Fasted versus fed serum polar metabolites in tamoxifen-treated TgL control mice

Serum was collected from TgL control mice given tamoxifen and kept either fed or fasted. Polar metabolites were measured by HILIC LC-MS in positive ion mode. These mice are the controls for an inducible leukemia inhibitory factor (LIF) model of cachexia, so the comparison shows the normal fasting response.

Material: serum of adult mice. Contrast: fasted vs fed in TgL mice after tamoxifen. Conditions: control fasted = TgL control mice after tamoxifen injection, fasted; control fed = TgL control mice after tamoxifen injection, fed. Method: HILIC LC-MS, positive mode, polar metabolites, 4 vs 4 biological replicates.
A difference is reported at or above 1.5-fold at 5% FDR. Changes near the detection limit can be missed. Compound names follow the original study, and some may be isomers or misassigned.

Of 76 compounds tested, 10 were higher and 9 lower in “control fasted” than in “control fed”.

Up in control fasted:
metabolite	fold	replicates_agreeing
Adenosine	8.3-fold	4/4
3-Hydroxyanthranilic acid	7.6-fold	4/4
CAR 10:0	5.1-fold	4/4
CAR 16:0	3-fold	4/4
Cytidine	2.7-fold	4/4
CAR 8:0	2.6-fold	4/4
1-Methylhistidine	2.2-fold	4/4
Carnosine	2.2-fold	4/4
Dimethylarginine	1.6-fold	4/4
Taurine	1.6-fold	4/4

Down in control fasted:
name	fold	replicates_agreeing
Methionine sulfoxide	14-fold	4/4
N-Acetylglutamic acid	7.6-fold	4/4
Methylguanidine	3.4-fold	4/4
4-Guanidinobutanoic acid	3.2-fold	4/4
Methionine	2.1-fold	4/4
Phenylalanine	2-fold	4/4
Ornithine	2-fold	4/4
Tyrosine	1.7-fold	4/4
Proline	1.7-fold	4/4

Medium- and long-chain acylcarnitines (CAR 8:0, 10:0, 16:0) are higher after fasting, as expected when fatty acid oxidation increases. Several amino acids, including methionine, phenylalanine, tyrosine, proline and ornithine, are lower. Serum adenosine is sensitive to how blood is handled, so its large rise should be read with caution.